Title: Alpha-galactosidase (GLA), Macaca mulatta

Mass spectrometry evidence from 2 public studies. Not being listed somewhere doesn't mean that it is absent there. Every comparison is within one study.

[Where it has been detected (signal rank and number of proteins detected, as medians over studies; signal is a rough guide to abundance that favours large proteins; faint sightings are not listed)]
thyroid gland: no. 400 of 5000 (1 study)
adrenal gland: no. 760 of 7100 (1 study)
seminal plasma: no. 520 of 1600 (1 study)
cecum: no. 1500 of 6500 (1 study)
kidney: no. 1900 of 5900 (1 study)
thymus: no. 2200 of 6800 (1 study)
ileocecum: no. 2000 of 5300 (1 study)
pituitary gland: no. 2400 of 7200 (1 study)
fallopian tube: no. 2800 of 6400 (1 study)
facial skin: no. 2100 of 3400 (1 study)
duodenum: no. 2800 of 5900 (1 study)
stomach: no. 3300 of 6600 (1 study)
lung: no. 3500 of 6200 (1 study)
uterus: no. 3200 of 4800 (1 study)
liver: no. 3300 of 4900 (1 study)
spleen: no. 4000 of 6400 (1 study)